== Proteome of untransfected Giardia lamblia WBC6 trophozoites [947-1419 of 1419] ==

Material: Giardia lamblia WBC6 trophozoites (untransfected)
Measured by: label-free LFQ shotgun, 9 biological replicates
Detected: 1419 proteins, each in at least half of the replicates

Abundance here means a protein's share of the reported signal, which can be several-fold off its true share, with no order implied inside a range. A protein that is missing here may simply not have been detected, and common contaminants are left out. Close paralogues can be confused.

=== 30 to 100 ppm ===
GL50803_00114218 (Tubulin gamma chain) [A0A644F0Y1]
GL50803_101918, [GL50803_101918-t26_1-p1]
GL50803_102444, [GL50803_102444-t26_1-p1]
GL50803_102710, [GL50803_102710-t26_1-p1]
GL50803_113133, [GL50803_113133-t26_1-p1]
GL50803_11595, [GL50803_11595-t26_1-p1]
GL50803_13412, [GL50803_13412-t26_1-p1]
GL50803_134442, [GL50803_134442-t26_1-p1]
GL50803_14071, [GL50803_14071-t26_1-p1]
GL50803_14133, [GL50803_14133-t26_1-p1]
GL50803_14345, [GL50803_14345-t26_1-p1]
GL50803_14546, [GL50803_14546-t26_1-p1]
GL50803_14702, [GL50803_14702-t26_1-p1]
GL50803_14745, [GL50803_14745-t26_1-p1]
GL50803_14841, [GL50803_14841-t26_1-p1]
GL50803_15304, [GL50803_15304-t26_1-p1]
GL50803_15956, [GL50803_15956-t26_1-p1]
GL50803_16050, [GL50803_16050-t26_1-p1]
GL50803_16192, [GL50803_16192-t26_1-p1]
GL50803_16450, [GL50803_16450-t26_1-p1]
GL50803_16522, [GL50803_16522-t26_1-p1]
GL50803_16540, [GL50803_16540-t26_1-p1]
GL50803_16568, [GL50803_16568-t26_1-p1]
GL50803_16575, [GL50803_16575-t26_1-p1]
GL50803_16592, [GL50803_16592-t26_1-p1]
GL50803_16773, [GL50803_16773-t26_1-p1]
GL50803_17277, [GL50803_17277-t26_1-p1]
GL50803_17347, [GL50803_17347-t26_1-p1]
GL50803_17413, [GL50803_17413-t26_1-p1]
GL50803_17578, [GL50803_17578-t26_1-p1]
GL50803_17586, [GL50803_17586-t26_1-p1]
GL50803_1979, [GL50803_1979-t26_1-p1]
GL50803_20551, [GL50803_20551-t26_1-p1]
GL50803_22573, [GL50803_22573-t26_1-p1]
GL50803_23602, [GL50803_23602-t26_1-p1]
GL50803_26364, [GL50803_26364-t26_1-p1]
GL50803_32399, [GL50803_32399-t26_1-p1]
GL50803_37452, [GL50803_37452-t26_1-p1]
GL50803_4323, [GL50803_4323-t26_1-p1]
GL50803_4653, [GL50803_4653-t26_1-p1]
GL50803_5183, [GL50803_5183-t26_1-p1]
GL50803_6377, [GL50803_6377-t26_1-p1]
GL50803_6535, [GL50803_6535-t26_1-p1]
GL50803_6812, [GL50803_6812-t26_1-p1]
GL50803_7990, [GL50803_7990-t26_1-p1]
GL50803_8152, [GL50803_8152-t26_1-p1]
GL50803_8245, [GL50803_8245-t26_1-p1]
GL50803_8589, [GL50803_8589-t26_1-p1]
GL50803_8781, [GL50803_8781-t26_1-p1]
GL50803_8789, [GL50803_8789-t26_1-p1]
GL50803_91220, [GL50803_91220-t26_1-p1]
GL50803_93011, [GL50803_93011-t26_1-p1]
GL50803_93736, [GL50803_93736-t26_1-p1]
GL50803_96264, [GL50803_96264-t26_1-p1]

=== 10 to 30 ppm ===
GL50803_0014713 (Intraflagellar transport protein 57) [A8B1U4]
GL50803_0016660 (Intraflagellar transport protein 88) [A0A644F649]
GL50803_0017251 (Intraflagellar transport protein 140) [A8BAF1]
GL50803_009098 (Intraflagellar transport protein 54) [A8B976]
GL50803_009750 (Intraflagellar transport protein 74/72) [A8BE61]
GL50803_10027, [GL50803_10027-t26_1-p1]
GL50803_10073, [GL50803_10073-t26_1-p1]
GL50803_101138, [GL50803_101138-t26_1-p1]
GL50803_10181, [GL50803_10181-t26_1-p1]
GL50803_101810, [GL50803_101810-t26_1-p1]
GL50803_101919, [GL50803_101919-t26_1-p1]
GL50803_101955, [GL50803_101955-t26_1-p1]
GL50803_102455, [GL50803_102455-t26_1-p1]
GL50803_102728, [GL50803_102728-t26_1-p1]
GL50803_10315, [GL50803_10315-t26_1-p1]
GL50803_103164, [GL50803_103164-t26_1-p1]
GL50803_103285, [GL50803_103285-t26_1-p1]
GL50803_103783, [GL50803_103783-t26_1-p1]
GL50803_103807, [GL50803_103807-t26_1-p1]
GL50803_103891, [GL50803_103891-t26_1-p1]
GL50803_10612, [GL50803_10612-t26_1-p1]
GL50803_10703, [GL50803_10703-t26_1-p1]
GL50803_10836, [GL50803_10836-t26_1-p1]
GL50803_10840, [GL50803_10840-t26_1-p1]
GL50803_10883, [GL50803_10883-t26_1-p1]
GL50803_10893, [GL50803_10893-t26_1-p1]
GL50803_10911, [GL50803_10911-t26_1-p1]
GL50803_11100, [GL50803_11100-t26_1-p1]
GL50803_11125, [GL50803_11125-t26_1-p1]
GL50803_111950, [GL50803_111950-t26_1-p1]
GL50803_11214, [GL50803_11214-t26_1-p1]
GL50803_112729, [GL50803_112729-t26_1-p1]
GL50803_112811, [GL50803_112811-t26_1-p1]
GL50803_112867, [GL50803_112867-t26_1-p1]
GL50803_112893, [GL50803_112893-t26_1-p1]
GL50803_11299, [GL50803_11299-t26_1-p1]
GL50803_113023, [GL50803_113023-t26_1-p1]
GL50803_113365, [GL50803_113365-t26_1-p1]
GL50803_113450, [GL50803_113450-t26_1-p1]
GL50803_113456, [GL50803_113456-t26_1-p1]
GL50803_11448, [GL50803_11448-t26_1-p1]
GL50803_114546, [GL50803_114546-t26_1-p1]
GL50803_114921, [GL50803_114921-t26_1-p1]
GL50803_11499, [GL50803_11499-t26_1-p1]
GL50803_115129, [GL50803_115129-t26_1-p1]
GL50803_11700, [GL50803_11700-t26_1-p1]
GL50803_12920, [GL50803_12920-t26_1-p1]
GL50803_13075, [GL50803_13075-t26_1-p1]
GL50803_13103, [GL50803_13103-t26_1-p1]
GL50803_13194, [GL50803_13194-t26_1-p1]
GL50803_13262, [GL50803_13262-t26_1-p1]
GL50803_13288, [GL50803_13288-t26_1-p1]
GL50803_13310, [GL50803_13310-t26_1-p1]
GL50803_13323, [GL50803_13323-t26_1-p1]
GL50803_13413, [GL50803_13413-t26_1-p1]
GL50803_13452, [GL50803_13452-t26_1-p1]
GL50803_13478, [GL50803_13478-t26_1-p1]
GL50803_13550, [GL50803_13550-t26_1-p1]
GL50803_137604, [GL50803_137604-t26_1-p1]
GL50803_137744, [GL50803_137744-t26_1-p1]
GL50803_137754, [GL50803_137754-t26_1-p1]
GL50803_1383, [GL50803_1383-t26_1-p1]
GL50803_13875, [GL50803_13875-t26_1-p1]
GL50803_13897, [GL50803_13897-t26_1-p1]
GL50803_13914, [GL50803_13914-t26_1-p1]
GL50803_13921, [GL50803_13921-t26_1-p1]
GL50803_13945, [GL50803_13945-t26_1-p1]
GL50803_14004, [GL50803_14004-t26_1-p1]
GL50803_14017, [GL50803_14017-t26_1-p1]
GL50803_14045, [GL50803_14045-t26_1-p1]
GL50803_14086, [GL50803_14086-t26_1-p1]
GL50803_14104, [GL50803_14104-t26_1-p1]
GL50803_14117, [GL50803_14117-t26_1-p1]
GL50803_14277, [GL50803_14277-t26_1-p1]
GL50803_14346, [GL50803_14346-t26_1-p1]
GL50803_14364, [GL50803_14364-t26_1-p1]
GL50803_14507, [GL50803_14507-t26_1-p1]
GL50803_14545, [GL50803_14545-t26_1-p1]
GL50803_14566, [GL50803_14566-t26_1-p1]
GL50803_14567, [GL50803_14567-t26_1-p1]
GL50803_14573, [GL50803_14573-t26_1-p1]
GL50803_14581, [GL50803_14581-t26_1-p1]
GL50803_14604, [GL50803_14604-t26_1-p1]
GL50803_14651, [GL50803_14651-t26_1-p1]
GL50803_14730, [GL50803_14730-t26_1-p1]
GL50803_14758, [GL50803_14758-t26_1-p1]
GL50803_14765, [GL50803_14765-t26_1-p1]
GL50803_14926, [GL50803_14926-t26_1-p1]
GL50803_14999, [GL50803_14999-t26_1-p1]
GL50803_15004, [GL50803_15004-t26_1-p1]
GL50803_15101, [GL50803_15101-t26_1-p1]
GL50803_15104, [GL50803_15104-t26_1-p1]
GL50803_15139, [GL50803_15139-t26_1-p1]
GL50803_15154, [GL50803_15154-t26_1-p1]
GL50803_15156, [GL50803_15156-t26_1-p1]
GL50803_15305, [GL50803_15305-t26_1-p1]
GL50803_15376, [GL50803_15376-t26_1-p1]
GL50803_15454, [GL50803_15454-t26_1-p1]
GL50803_15531, [GL50803_15531-t26_1-p1]
GL50803_15545, [GL50803_15545-t26_1-p1]
GL50803_15581, [GL50803_15581-t26_1-p1]
GL50803_15587, [GL50803_15587-t26_1-p1]
GL50803_15600, [GL50803_15600-t26_1-p1]
GL50803_15604, [GL50803_15604-t26_1-p1]
GL50803_15948, [GL50803_15948-t26_1-p1]
GL50803_15988, [GL50803_15988-t26_1-p1]
GL50803_16156, [GL50803_16156-t26_1-p1]
GL50803_16234, [GL50803_16234-t26_1-p1]
GL50803_16318, [GL50803_16318-t26_1-p1]
GL50803_16326, [GL50803_16326-t26_1-p1]
GL50803_16342, [GL50803_16342-t26_1-p1]
GL50803_16367, [GL50803_16367-t26_1-p1]
GL50803_16371, [GL50803_16371-t26_1-p1]
GL50803_16454, [GL50803_16454-t26_1-p1]
GL50803_16483, [GL50803_16483-t26_1-p1]
GL50803_16507, [GL50803_16507-t26_1-p1]
GL50803_16526, [GL50803_16526-t26_1-p1]
GL50803_16550, [GL50803_16550-t26_1-p1]
GL50803_1657, [GL50803_1657-t26_1-p1]
GL50803_16623, [GL50803_16623-t26_1-p1]
GL50803_16659, [GL50803_16659-t26_1-p1]
GL50803_16679, [GL50803_16679-t26_1-p1]
GL50803_16761, [GL50803_16761-t26_1-p1]
GL50803_16768, [GL50803_16768-t26_1-p1]
GL50803_16793, [GL50803_16793-t26_1-p1]
GL50803_16839, [GL50803_16839-t26_1-p1]
GL50803_16843, [GL50803_16843-t26_1-p1]
GL50803_16887, [GL50803_16887-t26_1-p1]
GL50803_16894, [GL50803_16894-t26_1-p1]
GL50803_16948, [GL50803_16948-t26_1-p1]
GL50803_16957, [GL50803_16957-t26_1-p1]
GL50803_16975, [GL50803_16975-t26_1-p1]
GL50803_17043, [GL50803_17043-t26_1-p1]
GL50803_17082, [GL50803_17082-t26_1-p1]
GL50803_17083, [GL50803_17083-t26_1-p1]
GL50803_17102, [GL50803_17102-t26_1-p1]
GL50803_17146, [GL50803_17146-t26_1-p1]
GL50803_17149, [GL50803_17149-t26_1-p1]
GL50803_17199, [GL50803_17199-t26_1-p1]
GL50803_17278, [GL50803_17278-t26_1-p1]
GL50803_17286, [GL50803_17286-t26_1-p1]
GL50803_17294, [GL50803_17294-t26_1-p1]
GL50803_17312, [GL50803_17312-t26_1-p1]
GL50803_17336, [GL50803_17336-t26_1-p1]
GL50803_17403, [GL50803_17403-t26_1-p1]
GL50803_17406, [GL50803_17406-t26_1-p1]
GL50803_17476, [GL50803_17476-t26_1-p1]
GL50803_17478, [GL50803_17478-t26_1-p1]
GL50803_17520, [GL50803_17520-t26_1-p1]
GL50803_17531, [GL50803_17531-t26_1-p1]
GL50803_17536, [GL50803_17536-t26_1-p1]
GL50803_17561, [GL50803_17561-t26_1-p1]
GL50803_17567, [GL50803_17567-t26_1-p1]
GL50803_17571, [GL50803_17571-t26_1-p1]
GL50803_17583, [GL50803_17583-t26_1-p1]
GL50803_17587, [GL50803_17587-t26_1-p1]
GL50803_17617, [GL50803_17617-t26_1-p1]
GL50803_2010, [GL50803_2010-t26_1-p1]
GL50803_21321, [GL50803_21321-t26_1-p1]
GL50803_21474, [GL50803_21474-t26_1-p1]
GL50803_22454, [GL50803_22454-t26_1-p1]
GL50803_22629, [GL50803_22629-t26_1-p1]
GL50803_23497, [GL50803_23497-t26_1-p1]
GL50803_23597, [GL50803_23597-t26_1-p1]
GL50803_24279, [GL50803_24279-t26_1-p1]
GL50803_24590, [GL50803_24590-t26_1-p1]
GL50803_2732, [GL50803_2732-t26_1-p1]
GL50803_27364, [GL50803_27364-t26_1-p1]
GL50803_2796, [GL50803_2796-t26_1-p1]
GL50803_2864, [GL50803_2864-t26_1-p1]
GL50803_28954, [GL50803_28954-t26_1-p1]
GL50803_29119, [GL50803_29119-t26_1-p1]
GL50803_2973, [GL50803_2973-t26_1-p1]
GL50803_3021, [GL50803_3021-t26_1-p1]
GL50803_3098, [GL50803_3098-t26_1-p1]
GL50803_31309, [GL50803_31309-t26_1-p1]
GL50803_3147, [GL50803_3147-t26_1-p1]
GL50803_31998, [GL50803_31998-t26_1-p1]
GL50803_32509 (Protein SEY1 homolog) [A8BW14]
GL50803_32697, [GL50803_32697-t26_1-p1]
GL50803_32730, [GL50803_32730-t26_1-p1]
GL50803_33030, [GL50803_33030-t26_1-p1]
GL50803_3349, [GL50803_3349-t26_1-p1]
GL50803_33629, [GL50803_33629-t26_1-p1]
GL50803_33663, [GL50803_33663-t26_1-p1]
GL50803_3367, [GL50803_3367-t26_1-p1]
GL50803_3565, [GL50803_3565-t26_1-p1]
GL50803_35670, [GL50803_35670-t26_1-p1]
GL50803_3760, [GL50803_3760-t26_1-p1]
GL50803_3762, [GL50803_3762-t26_1-p1]
GL50803_38275, [GL50803_38275-t26_1-p1]
GL50803_3903, [GL50803_3903-t26_1-p1]
GL50803_4018, [GL50803_4018-t26_1-p1]
GL50803_40390, [GL50803_40390-t26_1-p1]
GL50803_4043, [GL50803_4043-t26_1-p1]
GL50803_40571, [GL50803_40571-t26_1-p1]
GL50803_4063, [GL50803_4063-t26_1-p1]
GL50803_40831, [GL50803_40831-t26_1-p1]
GL50803_41619, [GL50803_41619-t26_1-p1]
GL50803_42000, [GL50803_42000-t26_1-p1]
GL50803_4337, [GL50803_4337-t26_1-p1]
GL50803_4369, [GL50803_4369-t26_1-p1]
GL50803_4538, [GL50803_4538-t26_1-p1]
GL50803_4595, [GL50803_4595-t26_1-p1]
GL50803_4820, [GL50803_4820-t26_1-p1]
GL50803_4977, [GL50803_4977-t26_1-p1]
GL50803_5167, [GL50803_5167-t26_1-p1]
GL50803_5186, [GL50803_5186-t26_1-p1]
GL50803_5784, [GL50803_5784-t26_1-p1]
GL50803_5809, [GL50803_5809-t26_1-p1]
GL50803_5867, [GL50803_5867-t26_1-p1]
GL50803_5927, [GL50803_5927-t26_1-p1]
GL50803_6139, [GL50803_6139-t26_1-p1]
GL50803_6148, [GL50803_6148-t26_1-p1]
GL50803_6334, [GL50803_6334-t26_1-p1]
GL50803_6404, [GL50803_6404-t26_1-p1]
GL50803_6408, [GL50803_6408-t26_1-p1]
GL50803_6422, [GL50803_6422-t26_1-p1]
GL50803_6436, [GL50803_6436-t26_1-p1]
GL50803_6492, [GL50803_6492-t26_1-p1]
GL50803_6531, [GL50803_6531-t26_1-p1]
GL50803_6700, [GL50803_6700-t26_1-p1]
GL50803_6725, [GL50803_6725-t26_1-p1]
GL50803_6751, [GL50803_6751-t26_1-p1]
GL50803_7009, [GL50803_7009-t26_1-p1]
GL50803_7030, [GL50803_7030-t26_1-p1]
GL50803_7035, [GL50803_7035-t26_1-p1]
GL50803_7203, [GL50803_7203-t26_1-p1]
GL50803_7328, [GL50803_7328-t26_1-p1]
GL50803_7350, [GL50803_7350-t26_1-p1]
GL50803_7474, [GL50803_7474-t26_1-p1]
GL50803_7520, [GL50803_7520-t26_1-p1]
GL50803_7556, [GL50803_7556-t26_1-p1]
GL50803_7578, [GL50803_7578-t26_1-p1]
GL50803_7579, [GL50803_7579-t26_1-p1]
GL50803_7723, [GL50803_7723-t26_1-p1]
GL50803_7778, [GL50803_7778-t26_1-p1]
GL50803_7807, [GL50803_7807-t26_1-p1]
GL50803_7950, [GL50803_7950-t26_1-p1]
GL50803_7966, [GL50803_7966-t26_1-p1]
GL50803_8048, [GL50803_8048-t26_1-p1]
GL50803_8058, [GL50803_8058-t26_1-p1]
GL50803_8260, [GL50803_8260-t26_1-p1]
GL50803_8429, [GL50803_8429-t26_1-p1]
GL50803_87039, [GL50803_87039-t26_1-p1]
GL50803_8716, [GL50803_8716-t26_1-p1]
GL50803_87202, [GL50803_87202-t26_1-p1]
GL50803_87422, [GL50803_87422-t26_1-p1]
GL50803_8794, [GL50803_8794-t26_1-p1]
GL50803_88082, [GL50803_88082-t26_1-p1]
GL50803_88581, [GL50803_88581-t26_1-p1]
GL50803_9038, [GL50803_9038-t26_1-p1]
GL50803_91099, [GL50803_91099-t26_1-p1]
GL50803_9121, [GL50803_9121-t26_1-p1]
GL50803_91480, [GL50803_91480-t26_1-p1]
GL50803_9173, [GL50803_9173-t26_1-p1]
GL50803_92132, [GL50803_92132-t26_1-p1]
GL50803_92741, [GL50803_92741-t26_1-p1]
GL50803_93275, [GL50803_93275-t26_1-p1]
GL50803_9427, [GL50803_9427-t26_1-p1]
GL50803_94287, [GL50803_94287-t26_1-p1]
GL50803_94322, [GL50803_94322-t26_1-p1]
GL50803_94762, [GL50803_94762-t26_1-p1]
GL50803_9485, [GL50803_9485-t26_1-p1]
GL50803_9489, [GL50803_9489-t26_1-p1]
GL50803_94927, [GL50803_94927-t26_1-p1]
GL50803_9505, [GL50803_9505-t26_1-p1]
GL50803_95064, [GL50803_95064-t26_1-p1]
GL50803_95563, [GL50803_95563-t26_1-p1]
GL50803_95693, [GL50803_95693-t26_1-p1]
GL50803_96363, [GL50803_96363-t26_1-p1]
GL50803_96399, [GL50803_96399-t26_1-p1]
GL50803_96570, [GL50803_96570-t26_1-p1]
GL50803_96818, [GL50803_96818-t26_1-p1]
GL50803_9707, [GL50803_9707-t26_1-p1]
GL50803_9751, [GL50803_9751-t26_1-p1]
GL50803_9912, [GL50803_9912-t26_1-p1]
kin-2a (Kinesin-2a) [A8BKD1]

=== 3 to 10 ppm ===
GL50803_0016375 (Intraflagellar transport protein 56) [A8BS40]
GL50803_101260, [GL50803_101260-t26_1-p1]
GL50803_10221, [GL50803_10221-t26_1-p1]
GL50803_10254, [GL50803_10254-t26_1-p1]
GL50803_103082, [GL50803_103082-t26_1-p1]
GL50803_103810, [GL50803_103810-t26_1-p1]
GL50803_104984, [GL50803_104984-t26_1-p1]
GL50803_10568, [GL50803_10568-t26_1-p1]
GL50803_113143, [GL50803_113143-t26_1-p1]
GL50803_113603, [GL50803_113603-t26_1-p1]
GL50803_113788, [GL50803_113788-t26_1-p1]
GL50803_114199, [GL50803_114199-t26_1-p1]
GL50803_114698, [GL50803_114698-t26_1-p1]
GL50803_114885, [GL50803_114885-t26_1-p1]
GL50803_11749, [GL50803_11749-t26_1-p1]
GL50803_12046, [GL50803_12046-t26_1-p1]
GL50803_12109, [GL50803_12109-t26_1-p1]
GL50803_12598, [GL50803_12598-t26_1-p1]
GL50803_12807, [GL50803_12807-t26_1-p1]
GL50803_12867, [GL50803_12867-t26_1-p1]
GL50803_13575, [GL50803_13575-t26_1-p1]
GL50803_137685, [GL50803_137685-t26_1-p1]
GL50803_137746, [GL50803_137746-t26_1-p1]
GL50803_13890, [GL50803_13890-t26_1-p1]
GL50803_13962, [GL50803_13962-t26_1-p1]
GL50803_14069, [GL50803_14069-t26_1-p1]
GL50803_14098, [GL50803_14098-t26_1-p1]
GL50803_14174, [GL50803_14174-t26_1-p1]
GL50803_14223, [GL50803_14223-t26_1-p1]
GL50803_14252, [GL50803_14252-t26_1-p1]
GL50803_14413, [GL50803_14413-t26_1-p1]
GL50803_14583, [GL50803_14583-t26_1-p1]
GL50803_14586, [GL50803_14586-t26_1-p1]
GL50803_14593, [GL50803_14593-t26_1-p1]
GL50803_14689, [GL50803_14689-t26_1-p1]
GL50803_14796, [GL50803_14796-t26_1-p1]
GL50803_14846, [GL50803_14846-t26_1-p1]
GL50803_14868, [GL50803_14868-t26_1-p1]
GL50803_15041, [GL50803_15041-t26_1-p1]
GL50803_15216, [GL50803_15216-t26_1-p1]
GL50803_15522, [GL50803_15522-t26_1-p1]
GL50803_16266, [GL50803_16266-t26_1-p1]
GL50803_16313, [GL50803_16313-t26_1-p1]
GL50803_16332, [GL50803_16332-t26_1-p1]
GL50803_16519, [GL50803_16519-t26_1-p1]
GL50803_16573, [GL50803_16573-t26_1-p1]
GL50803_16803, [GL50803_16803-t26_1-p1]
GL50803_16823, [GL50803_16823-t26_1-p1]
GL50803_16827, [GL50803_16827-t26_1-p1]
GL50803_16910, [GL50803_16910-t26_1-p1]
GL50803_16930, [GL50803_16930-t26_1-p1]
GL50803_16979, [GL50803_16979-t26_1-p1]
GL50803_17005, [GL50803_17005-t26_1-p1]
GL50803_17116, [GL50803_17116-t26_1-p1]
GL50803_17260, [GL50803_17260-t26_1-p1]
GL50803_17264, [GL50803_17264-t26_1-p1]
GL50803_17374, [GL50803_17374-t26_1-p1]
GL50803_17474, [GL50803_17474-t26_1-p1]
GL50803_17577, [GL50803_17577-t26_1-p1]
GL50803_17608, [GL50803_17608-t26_1-p1]
GL50803_2007, [GL50803_2007-t26_1-p1]
GL50803_21498, [GL50803_21498-t26_1-p1]
GL50803_2285, [GL50803_2285-t26_1-p1]
GL50803_2323, [GL50803_2323-t26_1-p1]
GL50803_24043, [GL50803_24043-t26_1-p1]
GL50803_24528, [GL50803_24528-t26_1-p1]
GL50803_25035, [GL50803_25035-t26_1-p1]
GL50803_25816, [GL50803_25816-t26_1-p1]
GL50803_27896, [GL50803_27896-t26_1-p1]
GL50803_28379, [GL50803_28379-t26_1-p1]
GL50803_28696, [GL50803_28696-t26_1-p1]
GL50803_2876, [GL50803_2876-t26_1-p1]
GL50803_30476, [GL50803_30476-t26_1-p1]
GL50803_31530, [GL50803_31530-t26_1-p1]
GL50803_3345, [GL50803_3345-t26_1-p1]
GL50803_3419, [GL50803_3419-t26_1-p1]
GL50803_3581, [GL50803_3581-t26_1-p1]
GL50803_37488, [GL50803_37488-t26_1-p1]
GL50803_39587, [GL50803_39587-t26_1-p1]
GL50803_3985, [GL50803_3985-t26_1-p1]
GL50803_40228, [GL50803_40228-t26_1-p1]
GL50803_40995, [GL50803_40995-t26_1-p1]
GL50803_41927, [GL50803_41927-t26_1-p1]
GL50803_42377, [GL50803_42377-t26_1-p1]
GL50803_4248, [GL50803_4248-t26_1-p1]
GL50803_4255, [GL50803_4255-t26_1-p1]
GL50803_4331, [GL50803_4331-t26_1-p1]
GL50803_4597, [GL50803_4597-t26_1-p1]
GL50803_4789, [GL50803_4789-t26_1-p1]
GL50803_4838, [GL50803_4838-t26_1-p1]
GL50803_5648, [GL50803_5648-t26_1-p1]
GL50803_5786, [GL50803_5786-t26_1-p1]
GL50803_6007, [GL50803_6007-t26_1-p1]
GL50803_6048, [GL50803_6048-t26_1-p1]
GL50803_6054, [GL50803_6054-t26_1-p1]
GL50803_6170, [GL50803_6170-t26_1-p1]
GL50803_6177, [GL50803_6177-t26_1-p1]
GL50803_6366, [GL50803_6366-t26_1-p1]
GL50803_6757, [GL50803_6757-t26_1-p1]
GL50803_6933, [GL50803_6933-t26_1-p1]
GL50803_7296, [GL50803_7296-t26_1-p1]
GL50803_7375, [GL50803_7375-t26_1-p1]
GL50803_7706, [GL50803_7706-t26_1-p1]
GL50803_7721, [GL50803_7721-t26_1-p1]
GL50803_7751, [GL50803_7751-t26_1-p1]
GL50803_7800, [GL50803_7800-t26_1-p1]
GL50803_7865, [GL50803_7865-t26_1-p1]
GL50803_7896, [GL50803_7896-t26_1-p1]
GL50803_8210, [GL50803_8210-t26_1-p1]
GL50803_8410, [GL50803_8410-t26_1-p1]
GL50803_8524, [GL50803_8524-t26_1-p1]
GL50803_8616, [GL50803_8616-t26_1-p1]
GL50803_8707, [GL50803_8707-t26_1-p1]
GL50803_87149, [GL50803_87149-t26_1-p1]
GL50803_8725, [GL50803_8725-t26_1-p1]
GL50803_87261, [GL50803_87261-t26_1-p1]
GL50803_88245, [GL50803_88245-t26_1-p1]
GL50803_8850, [GL50803_8850-t26_1-p1]
GL50803_8916, [GL50803_8916-t26_1-p1]
GL50803_8942, [GL50803_8942-t26_1-p1]
GL50803_8974, [GL50803_8974-t26_1-p1]
GL50803_89828, [GL50803_89828-t26_1-p1]
GL50803_9007, [GL50803_9007-t26_1-p1]
GL50803_90665, [GL50803_90665-t26_1-p1]
GL50803_9099, [GL50803_9099-t26_1-p1]
GL50803_9118, [GL50803_9118-t26_1-p1]
GL50803_91476, [GL50803_91476-t26_1-p1]
GL50803_9157, [GL50803_9157-t26_1-p1]
GL50803_92645, [GL50803_92645-t26_1-p1]
GL50803_9359, [GL50803_9359-t26_1-p1]
GL50803_9612, [GL50803_9612-t26_1-p1]
GL50803_96994, [GL50803_96994-t26_1-p1]

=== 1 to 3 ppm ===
GL50803_113024, [GL50803_113024-t26_1-p1]
GL50803_11984, [GL50803_11984-t26_1-p1]
GL50803_134710, [GL50803_134710-t26_1-p1]
GL50803_16264, [GL50803_16264-t26_1-p1]
GL50803_16317, [GL50803_16317-t26_1-p1]
GL50803_16364, [GL50803_16364-t26_1-p1]
GL50803_3475, [GL50803_3475-t26_1-p1]
GL50803_7018, [GL50803_7018-t26_1-p1]
GL50803_8468, [GL50803_8468-t26_1-p1]